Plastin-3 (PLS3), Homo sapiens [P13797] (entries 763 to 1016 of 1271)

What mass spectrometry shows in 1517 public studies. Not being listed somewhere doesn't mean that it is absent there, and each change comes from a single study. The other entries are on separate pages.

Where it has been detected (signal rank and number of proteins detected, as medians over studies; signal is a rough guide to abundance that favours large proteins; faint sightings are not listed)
* frontal lobe — no. 1800 of 2900 (1 study)
* CA1 region of hippocampus — no. 2400 of 5300 (1 study)
* prostate — no. 1700 of 2500 (3 studies, 560 to 1800)
* THP-1 cells — no. 2400 of 5500 (6 studies, 1000 to 3200)
* intracellular in epithelial cells (Pseudomonas aeruginosa with Homo sapiens) — no. 2200 of 4200 (1 study)
* iPSC-derived neurons — no. 2800 of 6900 (5 studies, 540 to 5100)
* THP-1 cells (Homo sapiens with Semliki Forest virus) — no. 2400 of 4900 (1 study)
* CD4+CCR6+ T cells — no. 2400 of 5000 (1 study)
* jejunal enteroids — no. 2800 of 6700 (1 study)
* medulloblastoma tumor — no. 3100 of 8300 (1 study)
* NBL-S cells — no. 2200 of 3900 (1 study)
* lymphoma cell lines — no. 3500 of 9100 (1 study)
* NCI-H929 cells — no. 3400 of 8500 (1 study)
* microglia — no. 3100 of 7200 (1 study)
* iPSC-derived microglia — no. 3100 of 6500 (3 studies, 460 to 4700)
* neuroepithelial stem cells — no. 2200 of 3200 (1 study)
* KARPAS-45 cells — no. 2200 of 3400 (1 study)
* KCNR cells — no. 3700 of 8700 (1 study)
* RH36 cells — no. 2600 of 4300 (1 study)
* transplanted colon organoids — no. 3400 of 6700 (1 study)
* dentate gyrus — no. 2900 of 4900 (1 study)
* colon goblet cells — no. 3500 of 6800 (1 study)
* MM.1S cells — no. 4000 of 7600 (2 studies)
* K562 cells — no. 4400 of 8100 (2 studies, 4100 to 4600)
* PL-21 cells — no. 3700 of 5700 (1 study)
* CD8+ CAR-T cells — no. 4000 of 6400 (1 study)
* peripheral blood leukemia cells — no. 3800 of 5800 (1 study)
* MAST109 cells — no. 4800 of 8700 (1 study)
* jejunal enterocytes — no. 4300 of 6200 (1 study)

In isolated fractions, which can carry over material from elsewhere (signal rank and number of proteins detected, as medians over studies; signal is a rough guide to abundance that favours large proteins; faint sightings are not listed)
* HEK293F cells, cytoplasm — no. 34 of 5700 (1 study)
* LAPC-4 cells, extracellular vesicles — no. 48 of 5600 (1 study)
* fibroblasts, cytosol (Homo sapiens with Murine respirovirus) — no. 65 of 5900 (1 study)
* fibroblasts, cytosol — no. 70 of 6100 (1 study)
* HUVEC, culture medium — no. 59 of 3100 (1 study)
* HCA2 fibroblasts, cytosol — no. 19 of 300 (1 study)
* glioblastoma cells, culture medium — no. 57 of 2400 (1 study)
* JEG-3 cells, extracellular vesicles (Homo sapiens with Zika virus) — no. 49 of 1600 (1 study)
* aorta, anion exchange early peak — no. 42 of 1200 (1 study)
* HEK293 cells, culture medium — no. 56 of 1900 (2 studies, 50 to 61)
* HEK293F cells, cytosol — no. 74 of 2900 (1 study)
* aorta, anion exchange late peak — no. 49 of 1200 (1 study)
* aorta, heparin cation exchange peak — no. 62 of 1900 (1 study)
* MDA-MB-231 cells, sheddome supernatant — no. 65 of 2100 (1 study)
* Expi293F cells, extracellular vesicles — no. 77 of 2900 (1 study)
* PANC-1 cells, extracellular vesicles — no. 73 of 2500 (1 study)
* aorta, whole extract — no. 51 of 1200 (1 study)
* WI-26 fibroblasts, culture medium — no. 67 of 2000 (1 study)
* SiHa cells, cytoplasm — no. 75 of 2200 (1 study)
* HEK293T cells, FUS droplets — no. 81 of 2400 (1 study)
* HEK293T cells, culture medium — no. 72 of 1600 (1 study)
* keratinocytes, integrin adhesion complexes — no. 70 of 1500 (1 study)
* MDA-MB-468 cells, culture medium — no. 95 of 2400 (1 study)
* HNSCC cell lines, culture medium — no. 110 of 3000 (1 study)
* engineered vascular tissue, soluble extract — no. 180 of 8100 (1 study)
* JEG-3 cells, extracellular vesicles — no. 82 of 1600 (1 study)
* ARPE-19 cells, extracellular vesicles — no. 88 of 1700 (1 study)
* lung cancer cell lines, culture medium — no. 140 of 4100 (1 study)
* MHCC97L cells, culture medium — no. 73 of 1100 (1 study)
* H1703 cells, culture medium — no. 74 of 1100 (1 study)
* HEK293F cells, microsomes — no. 140 of 3500 (1 study)
* nasal epithelial cells, mucus — no. 150 of 4000 (1 study)
* HPDE cells, culture medium — no. 100 of 2000 (1 study)
* HPDE H6c7 cells, culture medium — no. 55 of 510 (1 study)
* MDA-MB-231 cells, culture medium — no. 130 of 2700 (3 studies, 120 to 210)
* HEK293 cells, soluble fraction — no. 170 of 4300 (1 study)
* keratinocytes, culture medium — no. 100 of 1600 (1 study)
* HEK293F cells, nucleus — no. 190 of 5100 (1 study)
* HEK293 cells, cytosol — no. 120 of 2200 (2 studies, 85 to 160)
* bronchial epithelial cells, mucus — no. 170 of 4000 (1 study)
* H1975 cells, culture medium — no. 80 of 920 (2 studies, 49 to 110)
* A431 cells, culture medium — no. 90 of 1100 (1 study)
* HEK293T cells, lysosomes — no. 140 of 2700 (1 study)
* H1650 cells, culture medium — no. 73 of 730 (1 study)
* fibroblasts, organelles (Homo sapiens with Murine respirovirus) — no. 220 of 6700 (1 study)
* glioblastoma cells, mitochondria-associated membranes — no. 240 of 7500 (1 study)
* BLaER1 cells, chromatin — no. 190 of 4800 (1 study)
* HCT116 cells, nucleus — no. 170 of 3500 (2 studies, 110 to 230)
* iPSC-derived astrocytes, culture medium — no. 160 of 3100 (1 study)
* prostate cancer cells, culture medium — no. 170 of 3600 (2 studies, 120 to 220)
* Huh7 cells, culture medium — no. 110 of 1400 (1 study)
* trophectoderm stem cells, extracellular vesicles — no. 140 of 2300 (1 study)
* endothelial cells, soluble fraction — no. 66 of 530 (1 study)
* PC-9 cells, culture medium — no. 30 of 110 (1 study)
* fibroblasts, organelles — no. 240 of 6700 (1 study)
* SUIT-2 cells, culture medium — no. 130 of 1900 (1 study)
* pancreatic stellate cells, culture medium — no. 140 of 2100 (1 study)
* PC-3 cells, extracellular vesicles — no. 150 of 2300 (2 studies, 130 to 170)
* T128 cells, cell surface — no. 160 of 2800 (1 study)
* cancer-associated fibroblasts, culture medium — no. 200 of 4100 (1 study)
* IMR-90 cells, soluble fraction — no. 260 of 7100 (1 study)
* adipose-derived mesenchymal stromal cells, culture medium — no. 94 of 880 (3 studies, 90 to 270)
* skin, cellular extract — no. 120 of 1500 (1 study)
* fibroblasts, culture medium — no. 120 of 1300 (1 study)
* MCF10A cells, extracellular vesicles — no. 110 of 1000 (3 studies, 83 to 190)
* Huh7 cells, cytoplasm — no. 270 of 5700 (1 study)
* carotid atherosclerotic plaque, extracellular vesicles — no. 110 of 980 (2 studies, 100 to 120)
* engineered vascular tissue, ECM-enriched extract (guanidine) — no. 330 of 7800 (1 study)
* MDA-MB-231 cells, cytosol — no. 240 of 4200 (1 study)
* salivary pellicle, pellicle — no. 78 of 450 (1 study)
* lung microvascular endothelial cells, culture medium — no. 64 of 300 (1 study)
* MCF-7 cells, culture medium — no. 90 of 580 (1 study)
* HEK293T cells, mitochondria — no. 200 of 2800 (1 study)
* PANC-1 cells, culture medium — no. 180 of 2200 (2 studies, 120 to 240)
* amniotic epithelial cells, culture medium — no. 110 of 890 (1 study)
* pancreatic ductal adenocarcinoma cells, secretome — no. 210 of 3100 (1 study)
* bone marrow mesenchymal stem cells, culture medium — no. 110 of 870 (1 study)
* NCCIT cells, membranes — no. 230 of 3400 (1 study)
* BxPC-3 cells, culture medium — no. 200 of 2600 (1 study)
* iPSC-derived astrocytes, extracellular vesicles — no. 240 of 3600 (1 study)
* A549 cells, early endosomes (Homo sapiens with Influenza A virus) — no. 340 of 7400 (1 study)
* spinal cord, synaptoneurosomes — no. 300 of 5500 (1 study)
* HBEC3-KT cells, culture medium — no. 87 of 460 (1 study)
* HaCaT cells, culture medium — no. 140 of 1100 (3 studies, 54 to 220)
* Caco-2 cells, culture medium — no. 190 of 2100 (2 studies, 140 to 240)
* blood vessel organoids, secretome — no. 96 of 510 (1 study)
* mesenchymal stem cells, culture medium — no. 130 of 950 (1 study)
* MIA PaCa-2 cells, culture medium — no. 220 of 2600 (2 studies)
* RPE1 cells, DNA-protein cross-links — no. 200 of 2200 (1 study)
* DOK cells, migrasomes — no. 210 of 2300 (1 study)
* colorectal cancer cell lines, culture medium — no. 280 of 4100 (1 study)
* brain microvascular endothelial cells, extracellular vesicles — no. 210 of 2200 (2 studies, 150 to 270)
* stem cells from human exfoliated deciduous teeth, culture medium — no. 210 of 2100 (1 study)
* MIA PaCa-2 cells, soluble fraction — no. 210 of 2000 (1 study)
* foreskin fibroblasts, cytoplasm — no. 360 of 5900 (1 study)
* 16HBE14o- cells, extracellular vesicles — no. 160 of 1200 (1 study)
* DiFi cells, supermeres — no. 160 of 1100 (2 studies, 120 to 190)
* HCT116 cells, membranes — no. 290 of 3800 (1 study)
* dental pulp stem cells, culture medium — no. 230 of 2300 (1 study)
* naive pluripotent stem cells, chromatin — no. 370 of 5600 (1 study)
* HS-5 cells, culture medium — no. 220 of 1900 (1 study)
* bronchoalveolar lavage fluid, depleted of abundant proteins — no. 210 of 1700 (1 study)
* endothelial cell-pericyte junctions, cell-cell junctions — no. 130 of 630 (1 study)
* A549 cells, culture medium — no. 280 of 2900 (2 studies, 230 to 340)
* lung, soluble fraction — no. 250 of 2300 (1 study)
* aortic valve, extracellular vesicles — no. 160 of 900 (1 study)
* RPE-1 cells, culture medium — no. 110 of 410 (1 study)
* induced pluripotent stem cells, culture medium — no. 220 of 1600 (1 study)
* cancer-associated myofibroblasts, culture medium — no. 170 of 1000 (1 study)
* brain microvascular endothelial cells, culture medium — no. 220 of 1700 (1 study)
* HEK293 cells, nucleoplasm — no. 330 of 3700 (2 studies, 90 to 570)
* HEK293T cells, extracellular vesicles — no. 270 of 2300 (4 studies, 80 to 370)
* ascites, extracellular vesicles — no. 220 of 1500 (1 study)
* adipocytes, culture medium — no. 230 of 1600 (1 study)
* umbilical vein endothelial cells, mitochondria (Homo sapiens with Acinetobacter baumannii) — no. 290 of 2600 (1 study)
* amniotic mesenchymal stem cells, culture medium — no. 180 of 970 (1 study)
* H1299 cells, extracellular vesicles — no. 150 of 640 (1 study)
* ASC52telo cells, extracellular vesicles — no. 360 of 3700 (1 study)
* HEK293T cells, microsomes — no. 470 of 6400 (1 study)
* H2228 cells, culture medium — no. 220 of 1300 (1 study)
* dermis, salt-extractable matrix — no. 150 of 640 (1 study)
* endometrial stromal cells, culture medium — no. 150 of 620 (1 study)
* breast cancer bone metastatic cells, Dact1 condensates — no. 200 of 1100 (1 study)
* PC-3 cells, membranes — no. 420 of 4600 (1 study)
* HUVEC, extracellular matrix deposit — no. 260 of 1700 (1 study)
* HBEC34-KT cells, culture medium — no. 230 of 1400 (1 study)
* metastatic melanoma tissue, extracellular vesicles — no. 500 of 6000 (1 study)
* ARPE-19 cells, early endosomes — no. 330 of 2600 (1 study)
* atherosclerotic plaque, culture medium — no. 140 of 470 (1 study)
* BEAS-2B cells, nucleus — no. 390 of 3600 (1 study)
* LN-308 cells, culture medium — no. 210 of 1100 (1 study)
* A549 cells, late endosomes (Homo sapiens with Influenza A virus) — no. 560 of 7200 (1 study)
* bone marrow mesenchymal stromal cells, culture medium — no. 290 of 1900 (1 study)
* SW480 cells, culture medium — no. 400 of 3700 (2 studies, 390 to 420)
* Caco-2 cells, extracellular vesicles — no. 270 of 1700 (1 study)
* white matter, extracellular vesicles — no. 400 of 3500 (1 study)
* HCC4006 cells, culture medium — no. 200 of 850 (1 study)
* hTERT-RPE1 cells, culture medium — no. 160 of 540 (1 study)
* MDA-MB-231 cells, perchloric acid-soluble fraction — no. 160 of 540 (1 study)
* AsPC-1 cells, culture medium — no. 250 of 1300 (1 study)
* cerebral cortex, synaptoneurosomes — no. 520 of 5400 (1 study)
* pancreatic cancer cell lines, culture medium — no. 390 of 2900 (2 studies, 260 to 510)
* OE21 cells, culture medium — no. 250 of 1200 (1 study)
* cardiac progenitor cells, extracellular vesicles — no. 260 of 1300 (1 study)
* adipose-derived stem cells, culture medium — no. 190 of 700 (1 study)
* HT-29 cells, extracellular vesicles — no. 350 of 2300 (1 study)
* LNCaP cells, extracellular vesicles — no. 460 of 3800 (1 study)
* liver, low-speed pellet — no. 450 of 3600 (1 study)
* vascular smooth muscle cells, extracellular vesicles — no. 470 of 3900 (1 study)
* SW480 cells, extracellular vesicles — no. 310 of 1600 (2 studies, 170 to 440)
* fibroblasts, nucleus (Homo sapiens with Murine respirovirus) — no. 630 of 6600 (1 study)
* MRC-5 cells, membranes — no. 230 of 870 (1 study)
* brain, sarkosyl-insoluble fraction — no. 390 of 2500 (1 study)
* HAP1 cells, nucleus — no. 390 of 2400 (1 study)
* iPSC-derived astrocytes, extracellular vesicles (Homo sapiens with JC polyomavirus) — no. 480 of 3600 (1 study)
* amniotic fluid, depleted of abundant proteins (Homo sapiens with Human cytomegalovirus) — no. 250 of 960 (1 study)
* amniotic fluid, extracellular vesicles — no. 510 of 4100 (2 studies, 430 to 600)
* fibroblasts, nucleus — no. 650 of 6600 (1 study)
* MDA-MB-231 cells, extracellular vesicles — no. 320 of 1600 (4 studies, 170 to 350)
* 3D bone model, culture medium — no. 390 of 2300 (1 study)
* HCC4011 cells, culture medium — no. 240 of 850 (1 study)
* H3255 cells, culture medium — no. 240 of 840 (1 study)
* breast cancer cell lines, culture medium — no. 320 of 1500 (1 study)
* placental mesenchymal stromal cells, extracellular vesicles — no. 250 of 880 (1 study)
* HCT116 cells, culture medium — no. 420 of 2400 (2 studies, 350 to 490)
* angular gyrus, sarkosyl-insoluble fraction — no. 550 of 4000 (1 study)
* SW1573 cells, culture medium — no. 280 of 970 (1 study)
* HT-29 cells, culture medium — no. 430 of 2200 (1 study)
* Caco-2 cells, membranes — no. 480 of 2600 (1 study)
* COLO 205 cells, culture medium — no. 440 of 2200 (1 study)
* liver, RIPA-soluble fraction — no. 440 of 2200 (1 study)
* skin, amyloid fibril extract — no. 410 of 1900 (1 study)
* 16HBE14o- cells, microvesicles (Homo sapiens with Mycobacteroides abscessus) — no. 650 of 4500 (1 study)
* RKO cells, culture medium — no. 460 of 2200 (1 study)
* BJ fibroblasts, protein aggregates — no. 380 of 1500 (1 study)
* BEAS-2B cells, cytoplasm — no. 610 of 3800 (1 study)
* KM12L4a cells, culture medium — no. 530 of 2700 (1 study)
* Man-13 embryonic stem cells, culture medium — no. 490 of 2300 (1 study)
* stomach, ultrafiltrate below 10 kDa — no. 420 of 1700 (1 study)
* urine, extracellular vesicles — no. 410 of 1600 (4 studies, 280 to 550)
* RL95-2 cells, extracellular vesicles — no. 390 of 1400 (1 study)
* HEK293F cells, sucrose cushion pellet — no. 460 of 2000 (1 study)
* brain white matter, myelin — no. 710 of 4600 (1 study)
* N/TERT keratinocytes, cell surface — no. 560 of 2800 (1 study)
* umbilical vein endothelial cells, mitochondria — no. 570 of 2900 (1 study)
* mesenchymal stromal cells, extracellular vesicles — no. 500 of 2200 (1 study)
* frontal cortex, aggregate-depleted supernatant — no. 420 of 1500 (1 study)
* COLO 205 cells, extracellular vesicles — no. 500 of 2100 (1 study)
* appendix, lysosome-enriched fraction — no. 500 of 2100 (1 study)
* virions (Human betaherpesvirus 5 with Homo sapiens) — no. 620 of 2800 (1 study)
* HEK293 cells, exported nanoparticle-condensate complexes — no. 600 of 2500 (1 study)
* pancreatic cancer cell lines, cell surface — no. 720 of 3600 (1 study)
* HEK293 cells, mitochondria — no. 690 of 3100 (6 studies, 33 to 1300)
* LS1034 cells, culture medium — no. 940 of 5700 (1 study)
* IMR-90 cells, insoluble fraction — no. 1100 of 7300 (1 study)
* K562 cells, lysosomes — no. 770 of 3700 (1 study)
* blood plasma, depleted of abundant proteins — no. 690 of 3000 (2 studies, 280 to 1100)
* iPSC-derived cardiac fibroblast matrix, decellularized extracellular matrix — no. 980 of 5700 (1 study)
* U2OS cells, microtubule-enriched residue — no. 720 of 2800 (1 study)
* HCT116 cells, cytoplasm — no. 740 of 3000 (2 studies, 700 to 770)
* induced pluripotent stem cells, mitochondria-enriched membranes — no. 800 of 3300 (1 study)
* 16HBE14o- cells, microvesicles — no. 860 of 3800 (1 study)
* liver, microsomes — no. 950 of 3800 (1 study)
* colorectal cancer organoids, culture medium — no. 940 of 3700 (1 study)
* virions (Zaire ebolavirus with Homo sapiens) — no. 970 of 3300 (1 study)
* MDA-MB-231 cells, nucleus — no. 1200 of 4600 (1 study)
* SK-N-AS cells, plasma membrane — no. 1200 of 4400 (1 study)
* MDA-MB-231 cells, membranes — no. 1200 of 4300 (1 study)
* foreskin fibroblasts, nucleus — no. 1300 of 4500 (1 study)

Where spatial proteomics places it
* cytoplasm — MRC-5 cells, fibroblasts
* cytosol — U2OS cells, NCI-H1568 cells, HFFF2 cells, HEK293 cells, A549 cells

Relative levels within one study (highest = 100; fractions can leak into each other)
* thyroid cancer cells 100, kidney cancer cell lines 77, biliary tract cancer cell lines 64, pleura cancer cell lines 64, down to bone cancer cell lines 26
* HBMEC/ciB cells plasma membrane 100, HBMEC/ciB cells crude membranes 90, hCMEC/D3 cells plasma membrane 52, hCMEC/D3 cells crude membranes 45
* HCC1954 cells 100, BT-549 cells 81, HCC1937 cells 62, HCC70 cells 60, down to MCF7 cells 23
* BT-20 cells 100, CAL-51 cells 67, HCC38 cells 52, HCC1143 cells 51, down to MCF7 cells 14
* MDA-MB-468 cells 100, MDA-MB-231 cells 93, BT-549 cells 87, HCC1937 cells 72, down to SUM185PE cells 33
* induced pluripotent stem cells 100, neural progenitor cells 1
* hepatic stellate cells 100, liver sinusoidal endothelial cells 40, hepatocytes 10, Kupffer cells 3
* foreskin fibroblasts 100, induced pluripotent stem cells 54, embryoid bodies 48
* ECRF24 cells 100, A-498 cells 86, Caki-1 cells 71, Caki-2 cells 43, down to ACHN cells 37
* BT-20 cells 100, MDA-MB-415 cells 56, HCC1937 cells 24, T47D cells 7, down to MCF7 cells 2
* SD-1 cells 100, SKM-1 cells 27, HEL92.1.7 cells 18, Kasumi-1 cells 17, down to ME-1 cells 1
* SK-MEL-3 cells 100, G-361 cells 93, RPMI-7951 cells 57, SK-MEL-1 cells 50, down to SH-4 cells 35
* 697 cells 100, RCH-ACV cells 100, TALL-104 cells 70, CCRF-SB cells 65, down to Jurkat cells 6
* KYSE-270 cells 100, COR-L24 cells 41, SU.86.86 cells 35, TT cells 1